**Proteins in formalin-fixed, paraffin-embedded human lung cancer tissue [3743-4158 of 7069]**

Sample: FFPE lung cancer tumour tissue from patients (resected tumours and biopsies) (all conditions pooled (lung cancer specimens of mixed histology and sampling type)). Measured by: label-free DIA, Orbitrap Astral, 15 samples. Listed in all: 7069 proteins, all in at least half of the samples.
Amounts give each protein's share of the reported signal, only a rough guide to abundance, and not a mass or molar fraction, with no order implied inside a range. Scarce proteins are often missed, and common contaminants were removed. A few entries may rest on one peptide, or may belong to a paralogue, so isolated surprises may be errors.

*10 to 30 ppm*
• AAK1 – AP2-associated protein kinase 1
• AARS2 – Alanine--tRNA ligase, mitochondrial
• ACOX3 – Peroxisomal acyl-coenzyme A oxidase 3
• ADAM10 – Disintegrin and metalloproteinase domain-containing protein 10
• ADGRE5 – Adhesion G protein-coupled receptor E5
• ADNP – Activity-dependent neuroprotector homeobox protein
• AIFM2 – Ferroptosis suppressor protein 1
• AKR1B10 – Aldo-keto reductase family 1 member B10
• AKT3 – RAC-gamma serine/threonine-protein kinase
• ALDH1L2 – Mitochondrial 10-formyltetrahydrofolate dehydrogenase
• ALDH3A1 – Aldehyde dehydrogenase, dimeric NADP-preferring
• ALG11 – GDP-Man:Man(3)GlcNAc(2)-PP-Dol alpha-1,2-mannosyltransferase
• ANGEL2 – Protein angel homolog 2
• ANKRD27 – Ankyrin repeat domain-containing protein 27
• ANKS1A – Ankyrin repeat and SAM domain-containing protein 1A
• ANO6 – Anoctamin-6
• APIP – Methylthioribulose-1-phosphate dehydratase
• APOF – Apolipoprotein F
• ARFGEF2 – Brefeldin A-inhibited guanine nucleotide-exchange protein 2
• ARHGAP4 – Rho GTPase-activating protein 4
• ARMC10 – Armadillo repeat-containing protein 10
• ARMC8 – Armadillo repeat-containing protein 8
• ARRB2 – Beta-arrestin-2
• ARSI – Arylsulfatase I
• ASCC2 – Activating signal cointegrator 1 complex subunit 2
• ASRGL1 – Isoaspartyl peptidase/L-asparaginase
• ATF2 – Cyclic AMP-dependent transcription factor ATF-2
• ATPAF1 – ATP synthase mitochondrial F1 complex assembly factor 1
• AVEN – Cell death regulator Aven
• B4GALT1 – Beta-1,4-galactosyltransferase 1
• B4GAT1 – Beta-1,4-glucuronyltransferase 1
• BAG1 – BAG family molecular chaperone regulator 1
• BAZ1A – Bromodomain adjacent to zinc finger domain protein 1A
• BCL2L1 – Bcl-2-like protein 1
• BCR – Breakpoint cluster region protein
• BICDL2 – BICD family-like cargo adapter 2
• BLOC1S1 – Biogenesis of lysosome-related organelles complex 1 subunit 1
• BLOC1S5 – Biogenesis of lysosome-related organelles complex 1 subunit 5
• BNIP1 – Vesicle transport protein SEC20
• BOLA1 – BolA-like protein 1
• BOP1 – Ribosome biogenesis protein BOP1
• BRD4 – Bromodomain-containing protein 4
• BRIX1 – Ribosome biogenesis protein BRX1 homolog
• BSDC1 – BSD domain-containing protein 1
• BTN3A3 – Butyrophilin subfamily 3 member A3
• C18orf63 – Uncharacterized protein C18orf63
• C1orf52 – UPF0690 protein C1orf52
• C1RL – Complement C1r subcomponent-like protein
• C2 – Complement C2
• C2CD5 – C2 domain-containing protein 5
• CABLES1 – CDK5 and ABL1 enzyme substrate 1
• CAV2 – Caveolin-2
• CBX1 – Chromobox protein homolog 1
• CBX4 – E3 SUMO-protein ligase CBX4
• CBX8 – Chromobox protein homolog 8
• CCDC22 – Coiled-coil domain-containing protein 22
• CCDC50 – Coiled-coil domain-containing protein 50
• CCL19 – C-C motif chemokine 19
• CD247 – T-cell surface glycoprotein CD3 zeta chain
• CD53 – Leukocyte surface antigen CD53
• CD58 – Lymphocyte function-associated antigen 3
• CDC16 – Cell division cycle protein 16 homolog
• CDC27 – Cell division cycle protein 27 homolog
• CDC42BPG – Serine/threonine-protein kinase MRCK gamma
• CDH11 – Cadherin-11
• CDK14 – Cyclin-dependent kinase 14
• CEACAM1 – Cell adhesion molecule CEACAM1
• CEP41 – Centrosomal protein of 41 kDa
• CFHR1 – Complement factor H-related protein 1
• CHAMP1 – Chromosome alignment-maintaining phosphoprotein 1
• CHTOP – Chromatin target of PRMT1 protein
• CIAO2A – Cytosolic iron-sulfur assembly component 2A
• CILP2 – Cartilage intermediate layer protein 2
• CLN5 – Bis(monoacylglycero)phosphate synthase CLN5
• CMTM4 – CKLF-like MARVEL transmembrane domain-containing protein 4
• CNBP – CCHC-type zinc finger nucleic acid binding protein
• CNOT1 – CCR4-NOT transcription complex subunit 1
• CNOT4 – CCR4-NOT transcription complex subunit 4
• CNRIP1 – CB1 cannabinoid receptor-interacting protein 1
• COG5 – Conserved oligomeric Golgi complex subunit 5
• COMMD4 – COMM domain-containing protein 4
• COMMD8 – COMM domain-containing protein 8
• COPS7B – COP9 signalosome complex subunit 7b
• CORO2A – Coronin-2A
• COX14 – Cytochrome c oxidase assembly protein COX14
• CPA6 – Carboxypeptidase A6
• CPNE2 – Copine-2
• CPOX – Oxygen-dependent coproporphyrinogen-III oxidase, mitochondrial
• CTR9 – RNA polymerase-associated protein CTR9 homolog
• CUL1 – Cullin-1
• CXorf38 – Uncharacterized protein CXorf38
• CYSTM1 – Cysteine-rich and transmembrane domain-containing protein 1
• DDX59 – Probable ATP-dependent RNA helicase DDX59
• DDX60 – Probable ATP-dependent RNA helicase DDX60
• DENND11 – DENN domain-containing protein 11
• DGCR8 – Microprocessor complex subunit DGCR8
• DGKQ – Diacylglycerol kinase theta
• DLG1 – Disks large homolog 1
• DLG3 – Disks large homolog 3
• DMAP1 – DNA methyltransferase 1-associated protein 1
• DOCK8 – Dedicator of cytokinesis protein 8
• DPAGT1 – UDP-N-acetylglucosamine--dolichyl-phosphate N-acetylglucosaminephosphotransferase
• DPP8 – Dipeptidyl peptidase 8
• DUSP23 – Dual specificity protein phosphatase 23
• EEF2K – Eukaryotic elongation factor 2 kinase
• EGFL7 – Epidermal growth factor-like protein 7
• EIF2A – Eukaryotic translation initiation factor 2A
• EIF2B5 – Translation initiation factor eIF2B subunit epsilon
• EML1 – Echinoderm microtubule-associated protein-like 1
• EML3 – Echinoderm microtubule-associated protein-like 3
• EPS15L1 – Epidermal growth factor receptor substrate 15-like 1
• ERAP2 – Endoplasmic reticulum aminopeptidase 2
• ERLEC1 – Endoplasmic reticulum lectin 1
• ESRP2 – Epithelial splicing regulatory protein 2
• EVI2B – Protein EVI2B
• EXOC1 – Exocyst complex component 1
• EXOC8 – Exocyst complex component 8
• EXOSC2 – Exosome complex component RRP4
• EXOSC4 – Exosome complex component RRP41
• F3 – Tissue factor
• FAM83H – Protein FAM83H
• FBXO7 – F-box only protein 7
• FCGBP – IgGFc-binding protein
• FES – Tyrosine-protein kinase Fes/Fps
• FLVCR2 – Choline/ethanolamine transporter FLVCR2
• FMNL2 – Formin-like protein 2
• FMO5 – Flavin-containing monooxygenase 5
• FSTL1 – Follistatin-related protein 1
• FTO – Alpha-ketoglutarate-dependent dioxygenase FTO
• FYCO1 – FYVE and coiled-coil domain-containing protein 1
• GABARAP – Gamma-aminobutyric acid receptor-associated protein
• GAK – Cyclin-G-associated kinase
• GALNS – N-acetylgalactosamine-6-sulfatase
• GALNT7 – N-acetylgalactosaminyltransferase 7
• GAS7 – Growth arrest-specific protein 7
• GBP4 – Guanylate-binding protein 4
• GCLM – Glutamate--cysteine ligase regulatory subunit
• GGH – Gamma-glutamyl hydrolase
• GK – Glycerol kinase
• GNB4 – Guanine nucleotide-binding protein subunit beta-4
• GNG11 – Guanine nucleotide-binding protein G(I)/G(S)/G(O) subunit gamma-11
• GOLGA3 – Golgin subfamily A member 3
• GPD1 – Glycerol-3-phosphate dehydrogenase [NAD(+)], cytoplasmic
• GRIPAP1 – GRIP1-associated protein 1
• GRN – Progranulin
• GRSF1 – G-rich sequence factor 1
• GSTZ1 – Maleylacetoacetate isomerase
• GTF3C2 – General transcription factor 3C polypeptide 2
• GUCY1A1 – Guanylate cyclase soluble subunit alpha-1
• GUCY1B1 – Guanylate cyclase soluble subunit beta-1
• GYPC – Glycophorin-C
• GYS1 – Glycogen [starch] synthase, muscle
• HABP2 – Factor VII-activating protease
• HCCS – Holocytochrome c-type synthase
• HEATR5A – HEAT repeat-containing protein 5A
• HERC1 – Probable E3 ubiquitin-protein ligase HERC1
• HMGN5 – High mobility group nucleosome-binding domain-containing protein 5
• HSPB7 – Heat shock protein beta-7
• HYPK – Huntingtin-interacting protein K
• IBA57 – Iron-sulfur cluster assembly factor IBA57, mitochondrial
• IFIT2 – Interferon-induced protein with tetratricopeptide repeats 2
• IGHD – Immunoglobulin heavy constant delta
• IGHV2-5 – Immunoglobulin heavy variable 2-5
• IKZF1 – DNA-binding protein Ikaros
• IL17D – Interleukin-17D
• INHBC – Inhibin beta C chain
• INPP5F – Phosphatidylinositide phosphatase SAC2
• IRAK4 – Interleukin-1 receptor-associated kinase 4
• ITGA5 – Integrin alpha-5
• ITGAX – Integrin alpha-X
• ITPKC – Inositol-trisphosphate 3-kinase C
• KBTBD11 – Kelch repeat and BTB domain-containing protein 11
• KCMF1 – E3 ubiquitin-protein ligase KCMF1
• KCTD5 – BTB/POZ domain-containing protein KCTD5
• KIF3B – Kinesin-like protein KIF3B
• LARP1 – La-related protein 1
• LARS2 – Leucine--tRNA ligase, mitochondrial
• LEMD3 – Inner nuclear membrane protein Man1
• LGMN – Legumain
• LIMD1 – LIM domain-containing protein 1
• LRCH4 – Leucine-rich repeat and calponin homology domain-containing protein 4
• LSM2 – U6 snRNA-associated Sm-like protein LSm2
• LYRM2 – LYR motif-containing protein 2
• LZTFL1 – Leucine zipper transcription factor-like protein 1
• MACROD1 – ADP-ribose glycohydrolase MACROD1
• MAGEB2 – Melanoma-associated antigen B2
• MAGED2 – Melanoma-associated antigen D2
• MAIP1 – m-AAA protease-interacting protein 1, mitochondrial
• MAP1B – Microtubule-associated protein 1B
• MAP3K2 – Mitogen-activated protein kinase kinase kinase 2
• MAP3K6 – Mitogen-activated protein kinase kinase kinase 6
• MAP4K1 – Mitogen-activated protein kinase kinase kinase kinase 1
• MAP7D1 – MAP7 domain-containing protein 1
• MAPK9 – Mitogen-activated protein kinase 9
• MAPKAPK2 – MAP kinase-activated protein kinase 2
• MCM3AP – Germinal-center associated nuclear protein
• MCM7 – DNA replication licensing factor MCM7
• MEAF6 – Chromatin modification-related protein MEAF6
• MED29 – Mediator of RNA polymerase II transcription subunit 29
• MEGF6 – Multiple epidermal growth factor-like domains protein 6
• METRNL – Meteorin-like protein
• METTL7B – methyltransferase like 7B
• MFAP5 – Microfibrillar-associated protein 5
• MFSD10 – Major facilitator superfamily domain-containing protein 10
• MINPP1 – Multiple inositol polyphosphate phosphatase 1
• MLF1 – Myeloid leukemia factor 1
• MLLT1 – Protein ENL
• MOB3A – MOB kinase activator 3A
• MPV17 – Mitochondrial inner membrane protein Mpv17
• MRE11 – Double-strand break repair protein MRE11
• MRI1 – Methylthioribose-1-phosphate isomerase
• MRPL2 – Large ribosomal subunit protein uL2m
• MRPL21 – Large ribosomal subunit protein bL21m
• MRPL22 – Large ribosomal subunit protein uL22m
• MRPL24 – Large ribosomal subunit protein uL24m
• MRPL41 – Large ribosomal subunit protein mL41
• MRPL46 – Large ribosomal subunit protein mL46
• MRPL48 – Large ribosomal subunit protein mL48
• MRPL54 – Large ribosomal subunit protein mL54
• MRPL55 – Large ribosomal subunit protein mL55
• MRPL9 – Large ribosomal subunit protein bL9m
• MRPS16 – Small ribosomal subunit protein bS16m
• MRPS28 – Small ribosomal subunit protein bS1m
• MRTO4 – mRNA turnover protein 4 homolog
• MS4A1 – B-lymphocyte antigen CD20
• MT-CYB – Cytochrome b
• MTHFD2 – Bifunctional methylenetetrahydrofolate dehydrogenase/cyclohydrolase, mitochondrial
• MTIF3 – Translation initiation factor IF-3, mitochondrial
• MTPAP – Poly(A) RNA polymerase, mitochondrial
• MTX1 – Metaxin-1
• MTX2 – Metaxin-2
• NAE1 – NEDD8-activating enzyme E1 regulatory subunit
• NARS2 – Asparaginyl-tRNA synthetase
• NCCRP1 – F-box only protein 50
• NDUFB7 – NADH dehydrogenase [ubiquinone] 1 beta subcomplex subunit 7
• NECAP1 – Adaptin ear-binding coat-associated protein 1
• NGLY1 – Peptide-N(4)-(N-acetyl-beta-glucosaminyl)asparagine amidase
• NIP7 – 60S ribosome subunit biogenesis protein NIP7 homolog
• NISCH – Nischarin
• NOB1 – RNA-binding protein NOB1
• NOP9 – Nucleolar protein 9
• NPR3 – Atrial natriuretic peptide receptor 3
• NRBP1 – Nuclear receptor-binding protein
• NRP2 – Neuropilin-2
• NUDCD2 – NudC domain-containing protein 2
• NUDT2 – Bis(5'-nucleosyl)-tetraphosphatase [asymmetrical]
• NUDT3 – Diphosphoinositol polyphosphate phosphohydrolase 1
• NUP188 – Nucleoporin NUP188
• NUP50 – Nuclear pore complex protein Nup50
• NUP85 – Nuclear pore complex protein Nup85
• OCRL – Inositol polyphosphate 5-phosphatase OCRL
• ODAD3 – Outer dynein arm-docking complex subunit 3
• OGA – Protein O-GlcNAcase
• OSGEP – tRNA N6-adenosine threonylcarbamoyltransferase
• OXA1L – Mitochondrial inner membrane protein OXA1L
• P3H1 – Prolyl 3-hydroxylase 1
• PAAF1 – Proteasomal ATPase-associated factor 1
• PACS1 – Phosphofurin acidic cluster sorting protein 1
• PADI4 – Protein-arginine deiminase type-4
• PALMD – Palmdelphin
• PAPOLG – Poly(A) polymerase gamma
• PCDHB2 – Protocadherin beta-2
• PCMTD1 – Protein-L-isoaspartate O-methyltransferase domain-containing protein 1
• PDE12 – 2',5'-phosphodiesterase 12
• PDE4D – 3',5'-cyclic-AMP phosphodiesterase 4D
• PELO – Protein pelota homolog
• PEX19 – Peroxisomal biogenesis factor 19
• PHC2 – Polyhomeotic-like protein 2
• PHF1 – PHD finger protein 1
• PHF2 – Lysine-specific demethylase PHF2
• PIBF1 – Progesterone-induced-blocking factor 1
• PIGS – GPI-anchor transamidase component PIGS
• PKN1 – Serine/threonine-protein kinase N1
• PLBD2 – Putative phospholipase B-like 2
• PLEKHA1 – Pleckstrin homology domain-containing family A member 1
• PLPP3 – Phospholipid phosphatase 3
• PLSCR1 – Phospholipid scramblase 1
• PLVAP – Plasmalemma vesicle-associated protein
• PLXNA2 – Plexin-A2
• PNKD – Probable thioesterase PNKD
• PNO1 – RNA-binding protein PNO1
• POGLUT1 – Protein O-glucosyltransferase 1
• POLD1 – DNA polymerase delta catalytic subunit
• POLR1D – RNA polymerase I and III subunit D
• POLR2D – DNA-directed RNA polymerase II subunit RPB4
• POLR3F – DNA-directed RNA polymerase III subunit RPC6
• PPP1CC – Serine/threonine-protein phosphatase PP1-gamma catalytic subunit
• PPWD1 – Peptidylprolyl isomerase domain and WD repeat-containing protein 1
• PREPL – Prolyl endopeptidase-like
• PRKAR2B – cAMP-dependent protein kinase type II-beta regulatory subunit
• PRPS2 – Ribose-phosphate pyrophosphokinase 2
• PRR12 – Proline-rich protein 12
• PSEN1 – Presenilin-1
• PSME3IP1 – PSME3-interacting protein
• PTDSS1 – Phosphatidylserine synthase 1
• PTP4A1 – Protein tyrosine phosphatase type IVA 1
• PTPRCAP – Protein tyrosine phosphatase receptor type C-associated protein
• PTPRF – Receptor-type tyrosine-protein phosphatase F
• PUSL1 – tRNA pseudouridine synthase-like 1
• PXDC1 – PX domain-containing protein 1
• QPRT – Nicotinate-nucleotide pyrophosphorylase [carboxylating]
• QTRT1 – Queuine tRNA-ribosyltransferase catalytic subunit 1
• RAB15 – Ras-related protein Rab-15
• RAB22A – Ras-related protein Rab-22A
• RAB24 – Ras-related protein Rab-24
• RAB33B – Ras-related protein Rab-33B
• RAB3GAP2 – Rab3 GTPase-activating protein non-catalytic subunit
• RABL3 – Rab-like protein 3
• RABL6 – Rab-like protein 6
• RAD21 – Double-strand-break repair protein rad21 homolog
• RALGAPA1 – Ral GTPase-activating protein subunit alpha-1
• RASSF2 – Ras association domain-containing protein 2
• RBBP6 – E3 ubiquitin-protein ligase RBBP6
• RBL2 – Retinoblastoma-like protein 2
• RBM42 – RNA-binding protein 42
• RBX1 – E3 ubiquitin-protein ligase RBX1
• RCN2 – Reticulocalbin-2
• REEP3 – Receptor expression-enhancing protein 3
• RELL1 – RELT-like protein 1
• RGS10 – Regulator of G-protein signaling 10
• RMND5A – E3 ubiquitin-protein transferase RMND5A
• RNASEH2A – Ribonuclease H2 subunit A
• RNASEH2C – Ribonuclease H2 subunit C
• RNF214 – RING finger protein 214
• ROBO1 – Roundabout homolog 1
• RRP1 – Ribosomal RNA processing protein 1 homolog A
• RUNX2 – Runt-related transcription factor 2
• SCFD2 – Sec1 family domain-containing protein 2
• SEC16A – Protein transport protein Sec16A
• SELENOW – Selenoprotein W
• SEPHS1 – Selenide, water dikinase 1
• SERPINA6 – Corticosteroid-binding globulin
• SERPINE1 – Plasminogen activator inhibitor 1
• SFT2D2 – Vesicle transport protein SFT2B
• SGCB – Beta-sarcoglycan
• SGPP1 – Sphingosine-1-phosphate phosphatase 1
• SH3TC1 – SH3 domain and tetratricopeptide repeat-containing protein 1
• SIGMAR1 – Sigma non-opioid intracellular receptor 1
• SIPA1 – Signal-induced proliferation-associated protein 1
• SLAMF6 – SLAM family member 6
• SLC14A1 – Urea transporter 1
• SLTM – SAFB-like transcription modulator
• SMAP2 – Stromal membrane-associated protein 2
• SMARCA4 – SWI/SNF-related matrix-associated actin-dependent regulator of chromatin subfamily A member 4
• SMARCE1 – SWI/SNF-related matrix-associated actin-dependent regulator of chromatin subfamily E member 1
• SNF8 – Vacuolar-sorting protein SNF8
• SNRNP27 – U4/U6.U5 small nuclear ribonucleoprotein 27 kDa protein
• SNX15 – Sorting nexin-15
• SNX17 – Sorting nexin-17
• SOD3 – Extracellular superoxide dismutase [Cu-Zn]
• SOWAHC – Ankyrin repeat domain-containing protein SOWAHC
• SRGN – Serglycin
• SSH3 – Protein phosphatase Slingshot homolog 3
• ST6GAL1 – Beta-galactoside alpha-2,6-sialyltransferase 1
• STAM2 – Signal transducing adapter molecule 2
• STAU1 – Double-stranded RNA-binding protein Staufen homolog 1
• STK38 – Serine/threonine-protein kinase 38
• STK38L – Serine/threonine-protein kinase 38-like
• STX18 – Syntaxin-18
• STXBP1 – Syntaxin-binding protein 1
• SUGP1 – SURP and G-patch domain-containing protein 1
• SUPT4H1 – Transcription elongation factor SPT4
• SUPT7L – STAGA complex 65 subunit gamma
• SYNE3 – Nesprin-3
• SYTL1 – Synaptotagmin-like protein 1
• TADA3 – Transcriptional adapter 3
• TANGO2 – Transport and Golgi organization protein 2 homolog
• TASOR2 – Protein TASOR 2
• TBC1D15 – TBC1 domain family member 15
• TBCE – Tubulin-specific chaperone E
• TBK1 – Serine/threonine-protein kinase TBK1
• TCEAL3 – Transcription elongation factor A protein-like 3
• TDRKH – Tudor and KH domain-containing protein
• TGFB1 – Transforming growth factor beta-1 proprotein
• TLR2 – Toll-like receptor 2
• TMEM51 – Transmembrane protein 51
• TMEM65 – Transmembrane protein 65
• TMOD1 – Tropomodulin-1
• TMOD2 – Tropomodulin-2
• TMSB10 – Thymosin beta-10
• TOM1L2 – TOM1-like protein 2
• TOR1AIP2 – torsin 1A interacting protein 2
• TOR3A – Torsin-3A
• TRABD – TraB domain-containing protein
• TRAM1 – Translocating chain-associated membrane protein 1
• TRIM26 – Tripartite motif-containing protein 26
• TRIM27 – Zinc finger protein RFP
• TRIM47 – E3 ubiquitin-protein ligase TRIM47
• TRMT10C – tRNA methyltransferase 10 homolog C
• TRNT1 – CCA tRNA nucleotidyltransferase 1, mitochondrial
• TTC37 – tetratricopeptide repeat domain 37
• TTC9C – Tetratricopeptide repeat protein 9C
• TXNDC11 – Thioredoxin domain-containing protein 11
• UAP1 – UDP-N-acetylhexosamine pyrophosphorylase
• UAP1L1 – UDP-N-acetylhexosamine pyrophosphorylase-like protein 1
• UBE2G2 – Ubiquitin-conjugating enzyme E2 G2
• UBQLN4 – Ubiquilin-4
• USP11 – Ubiquitin carboxyl-terminal hydrolase 11
• VEZF1 – Vascular endothelial zinc finger 1
• VIRMA – Protein virilizer homolog
• VNN2 – Pantetheine hydrolase VNN2
• VPS37C – Vacuolar protein sorting-associated protein 37C
• VTI1A – Vesicle transport through interaction with t-SNAREs homolog 1A
• VWA2 – von Willebrand factor A domain-containing protein 2
• WDR12 – Ribosome biogenesis protein WDR12
• WIPF2 – WAS/WASL-interacting protein family member 2
• WNK1 – Serine/threonine-protein kinase WNK1
• WNT9B – Protein Wnt-9b
• XPNPEP3 – Xaa-Pro aminopeptidase 3
• XPOT – Exportin-T
• YIPF3 – Protein YIPF3
• YIPF6 – Protein YIPF6
• YY1 – Transcriptional repressor protein YY1
• ZBTB7B – Zinc finger and BTB domain-containing protein 7B
• ZMAT2 – Zinc finger matrin-type protein 2
• ZNFX1 – NFX1-type zinc finger-containing protein 1